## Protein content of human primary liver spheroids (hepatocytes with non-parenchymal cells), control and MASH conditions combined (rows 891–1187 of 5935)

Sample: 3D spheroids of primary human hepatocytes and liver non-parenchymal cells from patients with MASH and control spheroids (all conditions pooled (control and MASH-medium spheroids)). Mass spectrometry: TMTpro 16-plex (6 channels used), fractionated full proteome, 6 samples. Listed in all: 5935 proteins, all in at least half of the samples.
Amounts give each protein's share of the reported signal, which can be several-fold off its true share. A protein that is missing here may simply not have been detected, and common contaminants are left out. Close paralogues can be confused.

AGPS: 0.022%; KHSRP: 0.022%; SF3A1: 0.022%; PCK1: 0.022%; CYFIP1: 0.022%; EFHD1: 0.022%; LARS1: 0.022%; SEC24D: 0.022%; CLIC1: 0.022%; DCN: 0.022%; FTH1: 0.022%; FAM120A: 0.022%; SACM1L: 0.022%; CAPZA2: 0.022%; CNP: 0.022%; TPP2: 0.022%; HINT1: 0.022%; SEC61A1/SEC61A2: 0.022%; PDZK1: 0.022%; DHRS7: 0.022%; AKR1C4: 0.022%; PMPCA: 0.022%; C9: 0.022%; CAPG: 0.022%; LPGAT1: 0.022%; LRPAP1: 0.022%; SLC25A15: 0.022%; CTNNB1: 0.022%.
KIF13B: 0.022%; RETSAT: 0.022%; EIF1AX/EIF1AY: 0.022%; VWA8: 0.022%; CLIP1: 0.022%; DDX19B: 0.022%; IGF2R: 0.022%; SEC62: 0.022%; SPP2: 0.022%; SSB: 0.022%; CROCC: 0.022%; DNAJA2: 0.021%; SEC23IP: 0.021%; SSR1: 0.021%; AKR7A3: 0.021%; SURF4: 0.021%; GLOD4: 0.021%; COASY: 0.021%; SERBP1: 0.021%; CAPZA1: 0.021%; RPL30: 0.021%; CAVIN1: 0.021%; CLYBL: 0.021%; ECHDC3: 0.021%; PITPNB: 0.021%; EIF5B: 0.021%; MESD: 0.021%; ASPH: 0.021%.
TXNDC17: 0.021%; KIAA1217: 0.021%; CYP51A1: 0.021%; EIF2S2: 0.021%; IDH3B: 0.021%; HNRNPH1: 0.021%; VDAC3: 0.021%; CSRP1: 0.021%; TAT: 0.021%; THRAP3: 0.021%; CAND1: 0.021%; TXLNA: 0.021%; KHK: 0.021%; FDXR: 0.021%; ORM1: 0.021%; ILF2: 0.021%; GCLC: 0.021%; NCLN: 0.021%; AP3D1: 0.021%; RPS5: 0.021%; ENTPD5: 0.02%; NDUFB10: 0.02%; FDFT1: 0.02%; PALM3: 0.02%; TGFBI: 0.02%; RAB8A: 0.02%; CAV1: 0.02%; ATP5PD: 0.02%.
NIPSNAP1: 0.02%; EBP: 0.02%; CMPK1: 0.02%; RPL27: 0.02%; BCKDHA: 0.02%; PARVA: 0.02%; HAGH: 0.02%; MANF: 0.02%; HLA-A: 0.02%; AKR7A2: 0.02%; SEPTIN2: 0.02%; HGD: 0.02%; SRP68: 0.02%; AKR1C3: 0.02%; RANBP2: 0.02%; EEF1B2: 0.02%; STIM1: 0.02%; MCCC1: 0.02%; ROCK1: 0.02%; SLC39A14: 0.02%; RIDA: 0.02%; RPL23: 0.02%; TFG: 0.02%; HINT2: 0.02%; TNS1: 0.02%; RPS23: 0.02%; HNMT: 0.02%; CDH1: 0.02%.
RAP1B/RAP1BL: 0.02%; CYP4A11/CYP4A22: 0.02%; CDC37: 0.02%; COPS4: 0.02%; MAN2A1: 0.02%; NCKAP1: 0.019%; DDT/DDTL: 0.019%; GOLIM4: 0.019%; NEXN: 0.019%; EIF3I: 0.019%; UBQLN1: 0.019%; CSTB: 0.019%; CORO1B: 0.019%; RPL18: 0.019%; STRAP: 0.019%; CALU: 0.019%; SF3B1: 0.019%; HRG: 0.019%; TP53I3: 0.019%; RNF213: 0.019%; ACSF3: 0.019%; CAPN2: 0.019%; UMPS: 0.019%; RTRAF: 0.019%; FERMT2: 0.019%; PPP1R12A: 0.019%; RPL10/RPL10L: 0.019%; VCAN: 0.019%.
MVK: 0.019%; AKR1C2: 0.019%; BMP1: 0.019%; NUMA1: 0.019%; GART: 0.019%; PDXDC1: 0.019%; ABCB11: 0.019%; THBS1: 0.019%; GBP1: 0.019%; PEPD: 0.019%; NOP58: 0.019%; SLCO1B1: 0.019%; RPS10/RPS10P5: 0.019%; TTC38: 0.019%; TMED7: 0.019%; EIF4H: 0.019%; DDX60L: 0.019%; GNPAT: 0.018%; SNX5: 0.018%; AMBP: 0.018%; TGOLN2: 0.018%; CCAR2: 0.018%; RAN: 0.018%; APOH: 0.018%; PACSIN2: 0.018%; PSMD9: 0.018%; KRT7: 0.018%; TPT1: 0.018%.
USP5: 0.018%; TMEM109: 0.018%; NQO2: 0.018%; SYNE2: 0.018%; DNAJC11: 0.018%; SEC11C: 0.018%; EIF3H: 0.018%; PSMC6: 0.018%; XPNPEP1: 0.018%; GNB1: 0.018%; BHMT2: 0.018%; MAP1B: 0.018%; CLUH: 0.018%; MYO1E: 0.018%; SLC2A2: 0.018%; CRIP2: 0.018%; FLII: 0.018%; KARS1: 0.018%; TMEM205: 0.018%; SNX6: 0.018%; RALY: 0.018%; UQCRQ: 0.018%; GDA: 0.018%; SEC61B: 0.018%; DNM1L: 0.018%; GPX4: 0.018%; ERO1A: 0.018%; ADI1: 0.018%.
HEXA: 0.018%; GRPEL1: 0.018%; DDX46: 0.018%; RPL17: 0.018%; SNRPD3: 0.018%; SEC22B: 0.017%; UGT1A9/UGT1A8: 0.017%; VASP: 0.017%; IDI1: 0.017%; GMDS: 0.017%; RECQL: 0.017%; GPT: 0.017%; LAMP1: 0.017%; AP3B1: 0.017%; TOR1AIP1: 0.017%; DHRS1: 0.017%; MAN1A1: 0.017%; H2AC14/H2AC12/H2AC6/…: 0.017%; KLC4: 0.017%; SH3GL1: 0.017%; ESD: 0.017%; NAPA: 0.017%; UCHL1: 0.017%; STOML2: 0.017%; SPRYD4: 0.017%; DHX15: 0.017%; WARS1: 0.017%; PCMT1: 0.017%.
PABPC4: 0.017%; DNPEP: 0.017%; AGPAT3: 0.017%; SF3B3: 0.017%; LAMC1: 0.017%; SNTB1: 0.017%; STAT3: 0.017%; PRKAA1: 0.017%; AP1B1: 0.017%; PHKB: 0.017%; FAHD2A/FAHD2B: 0.017%; RPL19: 0.017%; CISD1: 0.017%; KMO: 0.016%; SEC24C: 0.016%; PSMA5: 0.016%; KPNB1: 0.016%; PRODH2: 0.016%; LONP2: 0.016%; ATP6V1B2: 0.016%; FARSB: 0.016%; SLC30A7: 0.016%; PML: 0.016%; TBRG4: 0.016%; TWF1: 0.016%; M6PR: 0.016%; PREP: 0.016%; RO60: 0.016%.
VPS35: 0.016%; HSD17B2: 0.016%; BCLAF1: 0.016%; SNU13: 0.016%; AK1: 0.016%; HNRNPL: 0.016%; SCCPDH: 0.016%; MVD: 0.016%; NANS: 0.016%; RPL9: 0.016%; GMPR2: 0.016%; UPF1: 0.016%; CDC42BPB: 0.016%; APEH: 0.016%; FABP5: 0.016%; SCO1: 0.016%; SGPL1: 0.016%; PLAA: 0.016%; LUC7L2: 0.016%; SPTBN2: 0.016%; ACSM3: 0.016%; ROCK2: 0.016%; FECH: 0.016%; HNRNPUL2: 0.016%; PROS1: 0.016%; LYPLA1: 0.016%; ANP32A: 0.016%; TM9SF2: 0.016%.
SUN2: 0.016%; RPS24: 0.016%; TSN: 0.016%; PSMD4: 0.016%; NDUFV1: 0.016%; CFB: 0.016%; GSTM3: 0.016%; S100A10: 0.016%; DDX21: 0.016%; SPR: 0.016%; NUP93: 0.016%; CPOX: 0.015%; HMGN2: 0.015%; LBR: 0.015%; ADK: 0.015%; PRKAG1: 0.015%; IDH3G: 0.015%.